**Ixodes ricinus A0A0K8RIJ1 – Histone H2A**

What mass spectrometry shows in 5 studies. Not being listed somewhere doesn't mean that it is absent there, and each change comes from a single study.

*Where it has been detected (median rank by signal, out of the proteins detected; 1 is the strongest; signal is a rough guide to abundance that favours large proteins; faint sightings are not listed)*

midgut: rank 45 of 820 (3 studies, 19 to 140)
hemocytes: rank 78 of 220 (1 study)
eggs: rank 110 of 210 (1 study)

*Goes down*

midgut of Ixodes ricinus nymphs | fully fed vs unfed | 2.5x (n=3)
midgut of adult female Ixodes ricinus ticks | 3 days of feeding vs unfed | 1.7x (n=3)
midgut of adult female Ixodes ricinus ticks | 4 days after detachment vs unfed | 1.5x (n=3)
midgut of adult female Ixodes ricinus ticks | 6 days after detachment vs unfed | 1.6x (n=3)